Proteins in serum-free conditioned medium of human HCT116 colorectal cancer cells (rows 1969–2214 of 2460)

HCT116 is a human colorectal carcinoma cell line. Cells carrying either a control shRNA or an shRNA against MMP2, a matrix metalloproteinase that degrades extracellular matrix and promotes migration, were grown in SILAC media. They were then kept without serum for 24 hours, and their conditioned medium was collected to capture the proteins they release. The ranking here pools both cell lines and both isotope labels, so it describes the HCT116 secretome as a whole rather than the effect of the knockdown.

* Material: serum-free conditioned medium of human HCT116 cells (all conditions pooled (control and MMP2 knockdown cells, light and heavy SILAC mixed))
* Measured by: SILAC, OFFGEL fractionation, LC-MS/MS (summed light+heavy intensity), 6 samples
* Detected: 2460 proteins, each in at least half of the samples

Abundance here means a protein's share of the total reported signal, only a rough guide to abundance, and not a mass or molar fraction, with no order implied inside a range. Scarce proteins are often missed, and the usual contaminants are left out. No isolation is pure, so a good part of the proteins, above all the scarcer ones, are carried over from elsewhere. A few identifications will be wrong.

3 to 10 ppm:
ABRAXAS2 (BRISC complex subunit Abraxas 2) [Q15018]; ACE (Angiotensin-converting enzyme) [P12821]; ACOX1 (Peroxisomal acyl-coenzyme A oxidase 1) [Q15067]; ACTR1B (Beta-centractin) [P42025]; ADAR (Double-stranded RNA-specific adenosine deaminase) [P55265]; ADIRF (Adipogenesis regulatory factor) [Q15847]; AGRN (Agrin) [O00468]; AKT1 (RAC-alpha serine/threonine-protein kinase) [P31749]; ALDH16A1 (Aldehyde dehydrogenase family 16 member A1) [Q8IZ83]; ALDH1B1 (Aldehyde dehydrogenase X, mitochondrial) [P30837]; AMDHD2 (N-acetylglucosamine-6-phosphate deacetylase) [Q9Y303]; ANAPC7 (Anaphase-promoting complex subunit 7) [Q9UJX3]; ANKFY1 (Rabankyrin-5) [Q9P2R3]; APOBEC3C (DNA dC->dU-editing enzyme APOBEC-3C) [Q9NRW3]; ARFIP2 (Arfaptin-2) [P53365]; ARL2BP (ADP-ribosylation factor-like protein 2-binding protein) [Q9Y2Y0]; ARMH3 (Armadillo-like helical domain-containing protein 3) [Q5T2E6]; ARRB1 (Beta-arrestin-1) [P49407]; ATG5 (Autophagy protein 5) [Q9H1Y0]; ATP1A1/ATP1A2/ATP1A3 (Sodium/potassium-transporting ATPase subunit alpha-1) [P05023]; ATXN2L (Ataxin-2-like protein) [Q8WWM7]; AZGP1 (Zinc-alpha-2-glycoprotein) [P25311]; B4GALT2 (Beta-1,4-galactosyltransferase 2) [O60909]; BCL2L13 (Bcl-2-like protein 13) [Q9BXK5]; CASK (Peripheral plasma membrane protein CASK) [O14936].
CCDC43 (Coiled-coil domain-containing protein 43) [Q96MW1]; CCDC86 (Coiled-coil domain-containing protein 86) [Q9H6F5]; CCDC9 (Coiled-coil domain-containing protein 9) [Q9Y3X0]; CDC5L (Cell division cycle 5-like protein) [Q99459]; CFI (Complement factor I) [P05156]; CHMP1A (Charged multivesicular body protein 1a) [Q9HD42]; CHMP3 (Charged multivesicular body protein 3) [Q9Y3E7]; CHST6/CHST5 (Carbohydrate sulfotransferase 6) [Q9GZX3]; CLINT1 (Clathrin interactor 1) [Q14677]; CLIP1 (CAP-Gly domain-containing linker protein 1) [P30622]; COA7 (Cytochrome c oxidase assembly factor 7) [Q96BR5]; COG5 (Conserved oligomeric Golgi complex subunit 5) [Q9UP83]; COL1A1 (Collagen alpha-1(I) chain) [P02453]; CPD (Carboxypeptidase D) [O75976]; CPSF1 (Cleavage and polyadenylation specificity factor subunit 1) [Q10570]; CPVL (Probable serine carboxypeptidase CPVL) [Q9H3G5]; CREG1 (Protein CREG1) [O75629]; CRELD2 (Protein disulfide isomerase CRELD2) [Q6UXH1]; CSNK1A1/CSNK1A1L (Casein kinase I isoform alpha) [P48729]; CSNK2A2 (Casein kinase II subunit alpha') [P19784]; CTBP2 (C-terminal-binding protein 2) [P56545]; CTNND1 (Catenin delta-1) [O60716]; CUL4A (Cullin-4A) [Q13619]; CUL5 (Cullin-5) [Q93034]; CUX1 (Homeobox protein cut-like 1) [P39880].
DCP1A (mRNA-decapping enzyme 1A) [Q9NPI6]; DCTN4 (Dynactin subunit 4) [Q9UJW0]; DCTN6 (Dynactin subunit 6) [O00399]; DDX19A (ATP-dependent RNA helicase DDX19A) [Q9NUU7]; DLGAP4 (Disks large-associated protein 4) [Q9Y2H0]; DNAJB4 (DnaJ homolog subfamily B member 4) [Q9UDY4]; DNAJC17 (DnaJ homolog subfamily C member 17) [Q9NVM6]; DPF2 (Zinc finger protein ubi-d4) [Q92785]; DPH5 (Diphthine methyl ester synthase) [Q9H2P9]; EFNA2 (Ephrin-A2) [O43921]; EIF2B2 (Translation initiation factor eIF2B subunit beta) [P49770]; ELP1 (Elongator complex protein 1) [O95163]; ELP2 (Elongator complex protein 2) [Q6IA86]; ELP3 (Elongator complex protein 3) [Q9H9T3]; EML3 (Echinoderm microtubule-associated protein-like 3) [Q32P44]; ENPP1 (Ectonucleotide pyrophosphatase/phosphodiesterase family member 1) [P22413]; ERI3 (ERI1 exoribonuclease 3) [O43414]; EXOSC1 (Exosome complex component CSL4) [Q9Y3B2]; EXOSC10 (Exosome complex component 10) [Q01780]; EXOSC4 (Exosome complex component RRP41) [Q9NPD3]; F1MTZ9; FAM20B (Glycosaminoglycan xylosylkinase) [O75063]; FAM98B (Protein FAM98B) [Q52LJ0]; FBL (rRNA 2'-O-methyltransferase fibrillarin) [P22087]; FKBP10 (Peptidyl-prolyl cis-trans isomerase FKBP10) [Q96AY3].
FKBP9 (Peptidyl-prolyl cis-trans isomerase FKBP9) [O95302]; FN3KRP (Ketosamine-3-kinase) [Q9HA64]; FOCAD (Focadhesin) [Q5VW36]; FTH1 (Ferritin heavy chain) [P02794]; FXR1 (RNA-binding protein FXR1) [P51114]; GET3 (ATPase GET3) [A5PJI5]; GNAI2/GNAO1/GNAI3 (Guanine nucleotide-binding protein G(i) subunit alpha-2) [P04899]; GNPTG (N-acetylglucosamine-1-phosphotransferase subunit gamma) [Q9UJJ9]; GPC4 (Glypican-4) [O75487]; GPX1 (Glutathione peroxidase 1) [P07203]; GPX4 (Phospholipid hydroperoxide glutathione peroxidase GPX4) [P36969]; GRSF1 (G-rich sequence factor 1) [Q12849]; GSTT2B/GSTT2 (Glutathione S-transferase theta-2B) [P0CG30]; GSTZ1 (Maleylacetoacetate isomerase) [O43708]; HDDC2 (5'-deoxynucleotidase HDDC2) [Q7Z4H3]; HDHD3 (Haloacid dehalogenase-like hydrolase domain-containing protein 3) [Q9BSH5]; HECTD1 (E3 ubiquitin-protein ligase HECTD1) [Q9ULT8]; HID1 (Protein HID1) [Q8IV36]; HOMER3 (Homer protein homolog 3) [Q9NSC5]; IAH1 (Isoamyl acetate-hydrolyzing esterase 1 homolog) [Q2TAA2]; INPP1 (Inositol polyphosphate 1-phosphatase) [P49441]; INTS13 (Integrator complex subunit 13) [Q9NVM9]; ISG15 (Ubiquitin-like protein ISG15) [P05161]; ISOC2 (Isochorismatase domain-containing protein 2) [Q96AB3]; ITGA2 (Integrin alpha-2) [P17301].
ITM2C (Integral membrane protein 2C) [Q9NQX7]; ITPRID2 (Protein ITPRID2) [P28290]; IWS1 (Protein IWS1 homolog) [Q96ST2]; KDM1A (Lysine-specific histone demethylase 1A) [O60341]; KIF21A (Kinesin-like protein KIF21A) [Q7Z4S6]; KIF23 (Kinesin-like protein KIF23) [Q02241]; KLC3 (Kinesin light chain 3) [Q6P597]; KYAT1 (Kynurenine--oxoglutarate transaminase 1) [Q16773]; LAD1 (Ladinin-1) [O00515]; LAMB3 (Laminin subunit beta-3) [Q13751]; LAMTOR2 (Ragulator complex protein LAMTOR2) [Q9Y2Q5]; LARP1 (La-related protein 1) [Q6PKG0]; LARS1 (Leucine--tRNA ligase, cytoplasmic) [Q9P2J5]; LIPA (Lysosomal acid lipase/cholesteryl ester hydrolase) [P38571]; LONP1 (Lon protease homolog, mitochondrial) [P36776]; LRG1 (Leucine-rich alpha-2-glycoprotein) [P02750]; LSM1 (U6 snRNA-associated Sm-like protein LSm1) [O15116]; MAD2L1 (Mitotic spindle assembly checkpoint protein MAD2A) [Q13257]; MAP2K1 (Dual specificity mitogen-activated protein kinase kinase 1) [Q02750]; MAPRE3 (Microtubule-associated protein RP/EB family member 3) [Q9UPY8]; METRNL (Meteorin-like protein) [Q641Q3]; METTL3 (N(6)-adenosine-methyltransferase catalytic subunit METTL3) [Q86U44]; MLEC (Malectin) [Q14165]; MMP15 (Matrix metalloproteinase-15) [P51511]; MMS19 (MMS19 nucleotide excision repair protein homolog) [Q96T76].
MPP7 (MAGUK p55 subfamily member 7) [Q5T2T1]; MPRIP (Myosin phosphatase Rho-interacting protein) [Q6WCQ1]; MRC2 (C-type mannose receptor 2) [Q9UBG0]; MSI2 (RNA-binding protein Musashi homolog 2) [Q96DH6]; MST1/MST1L (Hepatocyte growth factor-like protein) [P26927]; MTA2 (Metastasis-associated protein MTA2) [O94776]; MTHFD2 (Bifunctional methylenetetrahydrofolate dehydrogenase/cyclohydrolase, mitochondrial) [P13995]; NAA20 (N-alpha-acetyltransferase 20) [P61599]; NCAPH (Condensin complex subunit 2) [Q15003]; NCOA5 (Nuclear receptor coactivator 5) [Q9HCD5]; NEDD4/NEDD4L (E3 ubiquitin-protein ligase NEDD4) [P46934]; NELFB (Negative elongation factor B) [Q8WX92]; NFYC (Nuclear transcription factor Y subunit gamma) [Q13952]; NHERF2 (Na(+)/H(+) exchange regulatory cofactor NHE-RF2) [Q15599]; NISCH (Nischarin) [Q9Y2I1]; NOP2 (28S rRNA (cytosine(4447)-C(5))-methyltransferase) [P46087]; NOTCH3 (Neurogenic locus notch homolog protein 3) [Q9UM47]; NPNT (Nephronectin) [Q6UXI9]; NT5C (5'(3')-deoxyribonucleotidase, cytosolic type) [Q8TCD5]; OGFOD3 (2-oxoglutarate and iron-dependent oxygenase domain-containing protein 3) [Q6PK18]; OGT (UDP-N-acetylglucosamine--peptide N-acetylglucosaminyltransferase 110 kDa subunit) [O15294]; PAF1 (RNA polymerase II-associated factor 1 homolog) [Q8N7H5]; PAK1 (Serine/threonine-protein kinase PAK 1) [Q13153]; PARN (Poly(A)-specific ribonuclease PARN) [O95453]; PARP4 (Protein mono-ADP-ribosyltransferase PARP4) [Q9UKK3].
PBK (Lymphokine-activated killer T-cell-originated protein kinase) [Q96KB5]; PCID2 (PCI domain-containing protein 2) [Q5JVF3]; PDP1 ([Pyruvate dehydrogenase [acetyl-transferring]]-phosphatase 1, mitochondrial) [Q9P0J1]; PEX19/DCAF8 (Peroxisomal biogenesis factor 19) [P40855]; PGRMC1 (Membrane-associated progesterone receptor component 1) [O00264]; PHAX (Phosphorylated adapter RNA export protein) [Q9H814]; PHF6 (PHD finger protein 6) [Q8IWS0]; PIP4K2A/PIP4K2B (Phosphatidylinositol 5-phosphate 4-kinase type-2 alpha) [P48426]; PITRM1 (Presequence protease, mitochondrial) [Q5JRX3]; PLOD2 (Procollagen-lysine,2-oxoglutarate 5-dioxygenase 2) [O00469]; PM20D2 (Xaa-Arg dipeptidase) [Q8IYS1]; POLDIP3 (Polymerase delta-interacting protein 3) [Q9BY77]; POMGNT1 (Protein O-linked-mannose beta-1,2-N-acetylglucosaminyltransferase 1) [Q8WZA1]; PPL (Periplakin) [O60437]; PPP4R3A (Serine/threonine-protein phosphatase 4 regulatory subunit 3A) [Q6IN85]; PRCC (Proline-rich protein PRCC) [Q92733]; PRF1 (Perforin-1) [P14222]; PRMT3 (Protein arginine N-methyltransferase 3) [O60678]; PRPF31 (U4/U6 small nuclear ribonucleoprotein Prp31) [Q8WWY3]; PRRC1 (Protein PRRC1) [Q96M27]; PRRC2C (Protein PRRC2C) [Q9Y520]; PTPN23 (Tyrosine-protein phosphatase non-receptor type 23) [Q9H3S7]; RABEPK (Rab9 effector protein with kelch motifs) [Q7Z6M1]; RABL6 (Rab-like protein 6) [Q3YEC7]; RAD23A (UV excision repair protein RAD23 homolog A) [P54725].
RAD50 (DNA repair protein RAD50) [Q92878]; REEP5 (Receptor expression-enhancing protein 5) [Q00765]; RPL10 (Large ribosomal subunit protein uL16) [P27635]; RPL15 (Large ribosomal subunit protein eL15) [P61313]; RPL26 (Large ribosomal subunit protein uL24) [P61254]; RPP30 (Ribonuclease P protein subunit p30) [P78346]; RPP40 (Ribonuclease P protein subunit p40) [O75818]; RPS9 (Small ribosomal subunit protein uS4) [P46781]; RRAS (Ras-related protein R-Ras) [P10301]; RTCA (RNA 3'-terminal phosphate cyclase) [O00442]; SAAL1 (Protein SAAL1) [Q96ER3]; SAP18 (Histone deacetylase complex subunit SAP18) [O00422]; SBDS (Ribosome maturation protein SBDS) [Q9Y3A5]; SDHA (Succinate dehydrogenase [ubiquinone] flavoprotein subunit, mitochondrial) [P31040]; SEC14L2 (SEC14-like protein 2) [O76054]; SEH1L (Nucleoporin SEH1) [Q96EE3]; SELENOF (Selenoprotein F) [O60613]; SELL (L-selectin) [P14151]; SEMA3F (Semaphorin-3F) [Q13275]; SEMA3G (Semaphorin-3G) [Q9NS98]; SEMA6A (Semaphorin-6A) [Q9H2E6]; SH2D4A (SH2 domain-containing protein 4A) [Q9H788]; SH3BP1 (SH3 domain-binding protein 1) [Q9Y3L3]; SHC1/SHC2 (SHC-transforming protein 1) [P29353]; SIN3A (Paired amphipathic helix protein Sin3a) [Q96ST3].
SLC44A1 (Choline transporter-like protein 1) [Q8WWI5]; SLK (STE20-like serine/threonine-protein kinase) [Q9H2G2]; SLPI (Antileukoproteinase) [P03973]; SMC2 (Structural maintenance of chromosomes protein 2) [O95347]; SNCG (Gamma-synuclein) [O76070]; SNX12 (Sorting nexin-12) [Q9UMY4]; SPAG7 (Sperm-associated antigen 7) [O75391]; SRC (Proto-oncogene tyrosine-protein kinase Src) [P12931]; SRRT (Serrate RNA effector molecule homolog) [Q9BXP5]; ST3GAL6 (Type 2 lactosamine alpha-2,3-sialyltransferase) [Q9Y274]; STAU1 (Double-stranded RNA-binding protein Staufen homolog 1) [O95793]; STEEP1 (STING ER exit protein) [Q9H5V9]; STK39 (STE20/SPS1-related proline-alanine-rich protein kinase) [Q9UEW8]; STXBP1 (Syntaxin-binding protein 1) [P61764]; SUCLG2 (Succinate--CoA ligase [GDP-forming] subunit beta, mitochondrial) [Q96I99]; SYMPK (Symplekin) [Q92797]; TBCD (Tubulin-specific chaperone D) [Q9BTW9]; TCN2 (Transcobalamin-2) [P20062]; TFCP2 (Alpha-globin transcription factor CP2) [Q12800]; TMED3 (Transmembrane emp24 domain-containing protein 3) [Q9Y3Q3]; TNPO2 (Transportin-2) [O14787]; TOR1AIP1 (Torsin-1A-interacting protein 1) [Q5JTV8]; TOR1AIP2 (Torsin-1A-interacting protein 2) [Q8NFQ8]; TRMT10A (tRNA methyltransferase 10 homolog A) [Q8TBZ6]; UBE2R2 (Ubiquitin-conjugating enzyme E2 R2) [Q712K3].
UBQLN1 (Ubiquilin-1) [Q9UMX0]; UBXN7 (UBX domain-containing protein 7) [O94888]; UNC45A (Protein unc-45 homolog A) [Q9H3U1]; URI1 (Unconventional prefoldin RPB5 interactor 1) [O94763]; USP8 (Ubiquitin carboxyl-terminal hydrolase 8) [P40818]; VNN1 (Pantetheinase) [Q58CQ9]; VPS36 (Vacuolar protein-sorting-associated protein 36) [Q86VN1]; VSNL1 (Visinin-like protein 1) [P62760]; VWA1 (von Willebrand factor A domain-containing protein 1) [Q6PCB0]; WASF2/WASF3 (Actin-binding protein WASF2) [Q9Y6W5]; WBP11 (WW domain-binding protein 11) [Q9Y2W2]; WDR3 (WD repeat-containing protein 3) [Q9UNX4]; WDR44 (WD repeat-containing protein 44) [Q5JSH3]; WRNIP1 (ATPase WRNIP1) [Q96S55]; YKT6 (Synaptobrevin homolog YKT6) [O15498]; ZC3H18 (Zinc finger CCCH domain-containing protein 18) [Q86VM9]; ZC3H4 (Zinc finger CCCH domain-containing protein 4) [Q9UPT8]; ZFAND1 (AN1-type zinc finger protein 1) [Q8TCF1]; ZNF326 (DBIRD complex subunit ZNF326) [Q5BKZ1]; ZNF638 (Zinc finger protein 638) [Q14966]; ZPR1 (Zinc finger protein ZPR1) [O75312].